# timeless – Timeless circadian clock, Danio rerio

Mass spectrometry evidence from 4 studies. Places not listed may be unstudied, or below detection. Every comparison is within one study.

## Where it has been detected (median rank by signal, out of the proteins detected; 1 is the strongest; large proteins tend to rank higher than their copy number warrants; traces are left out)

larval trunk: #280 of 5700 (1 study)
embryo: #980 of 3800 (1 study)
sperm: #2000 of 4700 (1 study)
PAC2 cells: #4400 of 6400 (1 study)

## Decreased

zebrafish PAC2 embryonic cell line cultured cells; day 28 (late stationary phase) vs day 4 (early exponential phase): 1.8x (n=3)